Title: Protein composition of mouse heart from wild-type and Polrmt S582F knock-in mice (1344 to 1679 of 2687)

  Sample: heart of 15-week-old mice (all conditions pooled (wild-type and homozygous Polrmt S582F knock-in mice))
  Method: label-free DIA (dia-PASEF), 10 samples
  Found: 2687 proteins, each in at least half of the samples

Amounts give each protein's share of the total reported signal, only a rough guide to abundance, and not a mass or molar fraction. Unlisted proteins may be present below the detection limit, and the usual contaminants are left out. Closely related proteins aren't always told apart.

Hspa2 [P17156]: 43 ppm; Sgcg [P82348]: 43 ppm; Clpb [Q60649]: 43 ppm; Clic5 [Q8BXK9]: 43 ppm; Lars2 [Q8VDC0]: 43 ppm; Cpn1 [Q9JJN5]: 43 ppm; Slain2 [Q8CI08]: 43 ppm; Ig gamma-3 chain C region (P03987): 43 ppm; Mpp1 [P70290]: 43 ppm; Prpf19 [Q99KP6]: 42 ppm, found in 9 of 10; Strap [Q9Z1Z2]: 42 ppm; Ig kappa chain V-V region MOPC 149 (P01636): 42 ppm, found in 7 of 10; Caprin1 [Q60865]: 42 ppm; Itih1 [Q61702]: 42 ppm; Pak2 [Q8CIN4]: 42 ppm; Snd1 [Q78PY7]: 42 ppm; Rab18 [P35293]: 42 ppm; Mfap4 [Q9D1H9]: 42 ppm; Faf1 [P54731]: 42 ppm, found in 9 of 10; Mrps27 [Q8BK72]: 42 ppm, found in 9 of 10.
Ddx1 [Q91VR5]: 42 ppm; Acsf2 [Q8VCW8]: 42 ppm; Cmc2 [Q8K199]: 42 ppm; Mpst [Q99J99]: 42 ppm; Lama4 [P97927]: 42 ppm; Scrn3 [Q3TMH2]: 42 ppm; Ahsa1 [Q8BK64]: 42 ppm; Dpt [Q9QZZ6]: 41 ppm; Rpl34 [Q9D1R9]: 41 ppm; Cd300lg [Q1ERP8]: 41 ppm; Ywhah [P68510]: 41 ppm, found in 9 of 10; Add2 [Q9QYB8]: 41 ppm; Akt1s1 [Q9D1F4]: 41 ppm; Reep5 [Q60870]: 41 ppm, found in 9 of 10; Mrpl43 [Q99N89]: 41 ppm; Coro1b [Q9WUM3]: 41 ppm; Tpp2 [Q64514]: 41 ppm; Dazap1 [Q9JII5]: 41 ppm; Thnsl2 [Q80W22]: 41 ppm; Col18a1 [P39061]: 41 ppm.
Pnpo [Q91XF0]: 41 ppm, found in 9 of 10; Timm10b [Q9WV96]: 41 ppm; Rsu1 [Q01730]: 41 ppm; Pglyrp2 [Q8VCS0]: 41 ppm; Ngp [O08692]: 41 ppm; Mrpl21 [Q9D1N9]: 41 ppm; Cbx1 [P83917]: 41 ppm; Calu [O35887]: 40 ppm; Tmed10 [Q9D1D4]: 40 ppm; Cd81 [P35762]: 40 ppm, found in 8 of 10; Copa [Q8CIE6]: 40 ppm, found in 9 of 10; Abcb8 [Q9CXJ4]: 40 ppm; Psmd14 [O35593]: 40 ppm; Nedd4 [P46935]: 40 ppm; Galm [Q8K157]: 40 ppm; Arf4 [P61750]: 40 ppm; Snrpe [P62305]: 40 ppm; Pex19 [Q8VCI5]: 40 ppm; Vps29 [Q9QZ88]: 40 ppm, found in 9 of 10; Ddx17 [Q501J6]: 40 ppm.
Rpl3l [E9PWZ3]: 40 ppm; Nme1 [P15532]: 40 ppm; Ddx5 [Q61656]: 40 ppm; Cmc1 [Q9CPZ8]: 40 ppm; L2hgdh [Q91YP0]: 40 ppm; Prelp [Q9JK53]: 40 ppm; Pcp4l1 [Q6W8Q3]: 40 ppm, found in 8 of 10; Eif3i [Q9QZD9]: 40 ppm; Eif3c [Q8R1B4]: 40 ppm; Snrpb/Snrpn [P27048]: 40 ppm; Matr3 [Q8K310]: 39 ppm; Rpl10 [Q6ZWV3]: 39 ppm; Ig kappa chain V-II region 26-10 (P01631): 39 ppm; Cluh [Q5SW19]: 39 ppm; Tppp3 [Q9CRB6]: 39 ppm; Fn3krp [Q8K274]: 39 ppm; Acsf3 [Q3URE1]: 39 ppm; Gpd2 [Q64521]: 39 ppm; Gripap1 [Q8VD04]: 39 ppm, found in 9 of 10; Haao [Q78JT3]: 39 ppm, found in 9 of 10.
Akr1e2 [Q9DCT1]: 39 ppm; Safb [D3YXK2]: 39 ppm, found in 9 of 10; Cobll1 [Q3UMF0]: 39 ppm; Psmf1 [Q8BHL8]: 39 ppm; Lrrc39 [Q8BGI7]: 39 ppm, found in 8 of 10; Eml2 [Q7TNG5]: 39 ppm; Xpnpep1 [Q6P1B1]: 38 ppm; Pls3 [Q99K51]: 38 ppm; Parvb [Q9ES46]: 38 ppm, found in 8 of 10; Hp1bp3 [Q3TEA8]: 38 ppm, found in 9 of 10; Hsph1 [Q61699]: 38 ppm; Creg1 [O88668]: 38 ppm, found in 9 of 10; Coro6 [Q920M5]: 38 ppm; Ppp1ca [P62137]: 38 ppm; Serhl [Q9EPB5]: 38 ppm; Mrps21 [P58059]: 38 ppm; Rrad [O88667]: 38 ppm; Lpp [Q8BFW7]: 38 ppm; Txndc5 [Q91W90]: 38 ppm; Rdx [P26043]: 38 ppm.
Vps4a [Q8VEJ9]: 38 ppm; Ppp6c [Q9CQR6]: 38 ppm; Vps36 [Q91XD6]: 38 ppm, found in 9 of 10; Tacc2 [Q9JJG0]: 38 ppm; Pfdn5 [Q9WU28]: 37 ppm; Dnajb2 [Q9QYI5]: 37 ppm, found in 9 of 10; Kpna3 [O35344]: 37 ppm, found in 8 of 10; Rpia [P47968]: 37 ppm; Nucb1 [Q02819]: 37 ppm; Gpld1 [O70362]: 37 ppm; Tial1 [P70318]: 37 ppm; Tmem143 [Q8VD26]: 37 ppm, found in 9 of 10; Pnpt1 [Q8K1R3]: 37 ppm; Cdc42 [P60766]: 37 ppm; Coro1a [O89053]: 37 ppm, found in 9 of 10; Flii [Q9JJ28]: 37 ppm, found in 8 of 10; Mtpn [P62774]: 37 ppm, found in 9 of 10; Snx5 [Q9D8U8]: 37 ppm; Pitpna [P53810]: 37 ppm; Mrpl32 [Q9DCI9]: 37 ppm.
Aprt [P08030]: 37 ppm; Ppid [Q9CR16]: 37 ppm; Cenpv [Q9CXS4]: 37 ppm; Inppl1 [Q6P549]: 37 ppm, found in 9 of 10; Eif3b [Q8JZQ9]: 36 ppm; Tra2b [P62996]: 36 ppm; Chordc1 [Q9D1P4]: 36 ppm; Mcat [Q8R3F5]: 36 ppm; Ctbp1 [O88712]: 36 ppm; Gnas [P63094]: 36 ppm; Gstt1 [Q64471]: 36 ppm; Klkb1 [P26262]: 36 ppm; Rilp [Q5ND29]: 36 ppm; Ubqln1 [Q8R317]: 36 ppm; Hdlbp [Q8VDJ3]: 36 ppm; F10 [O88947]: 36 ppm; Mbl1 [P39039]: 36 ppm; Cbr2 [P08074]: 36 ppm; Galt [Q03249]: 36 ppm, found in 8 of 10; Mkrn2 [Q9ERV1]: 36 ppm.
Ewsr1 [Q61545]: 36 ppm; Dync1li1 [Q8R1Q8]: 36 ppm; Glrx2 [Q923X4]: 36 ppm, found in 9 of 10; Pde12 [Q3TIU4]: 36 ppm, found in 8 of 10; Rnf7 [Q9WTZ1]: 36 ppm; Thop1 [Q8C1A5]: 36 ppm; L3hypdh [Q9CXA2]: 36 ppm, found in 9 of 10; Ipo7 [Q9EPL8]: 36 ppm, found in 8 of 10; Gpc1 [Q9QZF2]: 36 ppm; Nars1 [Q8BP47]: 36 ppm; Actr2 [P61161]: 36 ppm; Znrd2 [P56873]: 36 ppm; Psmd8 [Q9CX56]: 36 ppm; Pdlim4 [P70271]: 36 ppm; Chchd6 [Q91VN4]: 36 ppm; Mrps23 [Q8VE22]: 36 ppm; Abce1 [P61222]: 35 ppm; Pm20d2 [A3KG59]: 35 ppm; Bckdk [O55028]: 35 ppm; Dtna [Q9D2N4]: 35 ppm.
Khk [P97328]: 35 ppm; Cavin3 [Q91VJ2]: 35 ppm, found in 9 of 10; Ywhab [Q9CQV8]: 35 ppm; Cdnf [Q8CC36]: 35 ppm; Fscn1 [Q61553]: 35 ppm; Hnrnpa0 [Q9CX86]: 35 ppm; Rpe [Q8VEE0]: 35 ppm, found in 9 of 10; Cutc [Q9D8X1]: 35 ppm; Il1rap [Q61730]: 35 ppm, found in 9 of 10; Slc27a1 [Q60714]: 35 ppm; Rnf114 [Q9ET26]: 35 ppm; Arfgap1 [Q9EPJ9]: 35 ppm, found in 9 of 10; Denr [Q9CQJ6]: 35 ppm; Bpnt1 [Q9Z0S1]: 35 ppm; Ubl4a [P21126]: 35 ppm; Pdlim7 [Q3TJD7]: 35 ppm; Dcps [Q9DAR7]: 35 ppm, found in 9 of 10; Fyco1 [Q8VDC1]: 35 ppm, found in 9 of 10; Azgp1 [Q64726]: 35 ppm; Slc25a42 [Q8R0Y8]: 35 ppm, found in 9 of 10.
Arpc1b [Q9WV32]: 35 ppm; Chmp4b [Q9D8B3]: 35 ppm; Ndufaf2 [Q59J78]: 35 ppm; Ndufaf5 [A2APY7]: 34 ppm; Nmt1 [O70310]: 34 ppm; Ubac1 [Q8VDI7]: 34 ppm, found in 9 of 10; Dnajc28 [Q8VCE1]: 34 ppm; Celf2 [Q9Z0H4]: 34 ppm; Ufd1 [P70362]: 34 ppm; Rbm3 [O89086]: 34 ppm; Cygb [Q9CX80]: 34 ppm; Rpl9 [P51410]: 34 ppm; Emd [O08579]: 34 ppm; Rpl29 [P47915]: 34 ppm; Thy1 [P01831]: 34 ppm; Papln [Q9EPX2]: 34 ppm; Rdh14 [Q9ERI6]: 34 ppm, found in 9 of 10; Rras [P10833]: 34 ppm, found in 9 of 10; Rpl28 [P41105]: 34 ppm, found in 9 of 10; Aldh9a1 [Q9JLJ2]: 34 ppm.
S100a9 [P31725]: 34 ppm, found in 9 of 10; Trmt112 [Q9DCG9]: 34 ppm; Mthfd1 [Q922D8]: 34 ppm; Vps37c [Q8R105]: 34 ppm; Grcc10 [O35127]: 34 ppm, found in 9 of 10; Pepd [Q11136]: 34 ppm; Get3 [O54984]: 34 ppm; Atp6v1e1 [P50518]: 34 ppm, found in 9 of 10; Eif1ax [Q8BMJ3]: 34 ppm; Hmgb3 [O54879]: 34 ppm; Coro1c [Q9WUM4]: 34 ppm; Dusp23 [Q6NT99]: 34 ppm; Hccs [P53702]: 34 ppm; Hyou1 [Q9JKR6]: 34 ppm; Plaa [P27612]: 34 ppm; Actr3 [Q99JY9]: 34 ppm; Sccpdh [Q8R127]: 34 ppm, found in 9 of 10; Map3k20 [Q9ESL4]: 34 ppm, found in 9 of 10; Atxn2 [O70305]: 34 ppm; Hprt1 [P00493]: 33 ppm.
Mtus2 [Q3UHD3]: 33 ppm, found in 9 of 10; Aimp1 [P31230]: 33 ppm; Map2k4 [P47809]: 33 ppm; Tmlhe [Q91ZE0]: 33 ppm; Mypn [Q5DTJ9]: 33 ppm; Ndufa3 [Q9CQ91]: 33 ppm, found in 7 of 10; Bub3 [Q9WVA3]: 33 ppm; Hmbs [P22907]: 33 ppm; Ddx19a [Q61655]: 33 ppm; Diablo [Q9JIQ3]: 33 ppm; Appl1 [Q8K3H0]: 33 ppm; Dsg2 [O55111]: 33 ppm; Col4a2 [P08122]: 33 ppm; Aldh7a1 [Q9DBF1]: 33 ppm; Homer2 [Q9QWW1]: 33 ppm; Mrpl11 [Q9CQF0]: 33 ppm; Dpp3 [Q99KK7]: 33 ppm, found in 9 of 10; Nt5c [Q9JM14]: 33 ppm; Saa4 [P31532]: 33 ppm; Tstd3 [Q9D0B5]: 33 ppm.
Gk [Q64516]: 33 ppm, found in 9 of 10; Psmb3 [Q9R1P1]: 33 ppm; Pdcd10 [Q8VE70]: 33 ppm, found in 9 of 10; Acy3 [Q91XE4]: 33 ppm; Rpl35 [Q6ZWV7]: 33 ppm; Cars1 [Q9ER72]: 32 ppm; Echdc1 [Q9D9V3]: 32 ppm; Dnajb4 [Q9D832]: 32 ppm; S100a11 [P50543]: 32 ppm; Serpinf2 [Q61247]: 32 ppm; Sgca [P82350]: 32 ppm; Serpina10 [Q8R121]: 32 ppm; Csnk2b [P67871]: 32 ppm; Xdh [Q00519]: 32 ppm; Fbln5 [Q9WVH9]: 32 ppm; Itih3 [Q61704]: 32 ppm; Atp1a2 [Q6PIE5]: 32 ppm; Igfbp7 [Q61581]: 32 ppm; Gsk3b [Q9WV60]: 32 ppm; Mcts1 [Q9DB27]: 32 ppm.
Ubap2l [Q80X50]: 32 ppm; Grsf1 [Q8C5Q4]: 32 ppm; Rab21 [P35282]: 32 ppm; Nudt9 [Q8BVU5]: 32 ppm; Ctsc [P97821]: 32 ppm; Rpl38 [Q9JJI8]: 32 ppm; Cpne3 [Q8BT60]: 32 ppm; Otud6b [Q8K2H2]: 32 ppm; Plcd1 [Q8R3B1]: 32 ppm; Serping1 [P97290]: 32 ppm, found in 9 of 10; Lias [Q99M04]: 31 ppm; Gcat [O88986]: 31 ppm; Saa2 [P05367]: 31 ppm, found in 5 of 10; Prorsd1 [Q9D820]: 31 ppm; Lypla2 [Q9WTL7]: 31 ppm; Rabggta [Q9JHK4]: 31 ppm; Thtpa [Q8JZL3]: 31 ppm, found in 9 of 10; Adprs [Q8CG72]: 31 ppm; Iqgap1 [Q9JKF1]: 31 ppm, found in 9 of 10; Gnpda1 [O88958]: 31 ppm.
Ptrh2 [Q8R2Y8]: 31 ppm; Tmem65 [Q4VAE3]: 31 ppm, found in 9 of 10; Krt8 [P11679]: 31 ppm, found in 9 of 10; Ube2r2 [Q6ZWZ2]: 31 ppm; Eif3a [P23116]: 31 ppm; Mapk3 [Q63844]: 31 ppm; Sh3kbp1 [Q8R550]: 31 ppm; Sars2 [Q9JJL8]: 31 ppm; Klc1 [O88447]: 31 ppm, found in 8 of 10; Mat1a [Q91X83]: 31 ppm, found in 8 of 10; Plin5 [Q8BVZ1]: 31 ppm; Mrpl33 [Q9CQP0]: 31 ppm, found in 9 of 10; Twsg1 [Q9EP52]: 31 ppm, found in 9 of 10; Cd93 [O89103]: 31 ppm; Mrpl23 [O35972]: 31 ppm; Mrpl15 [Q9CPR5]: 31 ppm; Stx7 [O70439]: 31 ppm; Rps24 [P62849]: 31 ppm, found in 9 of 10; Serpinb1a [Q9D154]: 31 ppm, found in 8 of 10; Vasp [P70460]: 31 ppm.
Gstm5 [P48774]: 31 ppm; Itga7 [Q61738]: 31 ppm; Pycr3 [Q9DCC4]: 30 ppm; Poldip2 [Q91VA6]: 30 ppm; Ccdc141 [E9Q8Q6]: 30 ppm; Sephs1 [Q8BH69]: 30 ppm, found in 9 of 10; Nudcd2 [Q9CQ48]: 30 ppm; Dhx9 [O70133]: 30 ppm; Mrps6 [P58064]: 30 ppm; Nceh1 [Q8BLF1]: 30 ppm; Arf3/Arf1 [P61205]: 30 ppm, found in 8 of 10; Armc1 [Q9D7A8]: 30 ppm, found in 8 of 10; Atad1 [Q9D5T0]: 30 ppm; Capn1 [O35350]: 30 ppm; Nfib [P97863]: 30 ppm, found in 8 of 10; Dnm2 [P39054]: 30 ppm; Ccdc124 [Q9D8X2]: 30 ppm; Mrpl45 [Q9D0Q7]: 30 ppm; Psmd1 [Q3TXS7]: 30 ppm; Arpc4 [P59999]: 30 ppm.
Uba3 [Q8C878]: 30 ppm, found in 9 of 10; Lifr [P42703]: 30 ppm; Cdh5 [P55284]: 30 ppm, found in 8 of 10; Supv3l1 [Q80YD1]: 30 ppm, found in 9 of 10; Rbmx [Q9WV02]: 30 ppm, found in 9 of 10; Ppp3ca [P63328]: 30 ppm; Shmt1 [P50431]: 30 ppm, found in 9 of 10; Hint3 [Q9CPS6]: 30 ppm, found in 9 of 10; Gpcpd1 [Q8C0L9]: 30 ppm; Pdia4 [P08003]: 30 ppm; Guk1 [Q64520]: 30 ppm, found in 9 of 10; Maip1 [Q8BHE8]: 30 ppm; Ctnna3 [Q65CL1]: 30 ppm; Arhgap1 [Q5FWK3]: 30 ppm, found in 8 of 10; Gimap4 [Q99JY3]: 29 ppm; Nap1l1 [P28656]: 29 ppm.